MGR2 – Protein MGR2, Saccharomyces cerevisiae

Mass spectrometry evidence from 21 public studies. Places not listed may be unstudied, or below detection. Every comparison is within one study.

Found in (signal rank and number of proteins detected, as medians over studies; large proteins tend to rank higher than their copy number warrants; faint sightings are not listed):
- cultured cells | no. 1900 of 3900 (12 studies, middle half 1800 to 2200)

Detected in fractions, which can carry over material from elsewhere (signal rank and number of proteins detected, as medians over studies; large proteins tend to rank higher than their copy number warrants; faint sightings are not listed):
- cultured cells, mitochondria | no. 530 of 2700 (4 studies, 120 to 730)

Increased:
- ethanol vs glucose as carbon source, wild type — Saccharomyces cerevisiae cells — 1.7-fold (n=4)
- oleate vs glucose as carbon source — whole cells of Saccharomyces cerevisiae strain BY4741 — 2-fold (n=4)

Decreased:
- 42 °C for 60 min vs 25 °C, Hsf1-depleted Msn2/4-deleted cells — Saccharomyces cerevisiae cells — 2.5-fold (n=3)
- 10 h vs 0 h in sporulation medium — diploid SK1 budding yeast cells — 1.6-fold (n=3)
- 8 mM DTT (2 h) vs untreated — whole-cell homogenate of Saccharomyces cerevisiae (strain SSY122) cells grown in SCD medium — 1.6-fold (n=3)

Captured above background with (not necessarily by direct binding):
- Mcm4-GFP pull-down vs untagged control, both untreated — GFP-trap pull-downs from Saccharomyces cerevisiae W303 cells — quantified only in Mcm4-GFP, untreated (n=4)
- Mcm4-GFP pull-down vs untagged control, both with MMS — GFP-trap pull-downs from Saccharomyces cerevisiae W303 cells — quantified only in Mcm4-GFP, MMS (n=3)
- Mic60-PA pull-down vs untagged wild-type control — Protein A affinity purifications from Saccharomyces cerevisiae mitochondria — 9.4-fold (n=4)
- Psd1-His vs untagged wild type — Psd1-His containing complexes from mitochondria of Saccharomyces cerevisiae — 14-fold (n=4)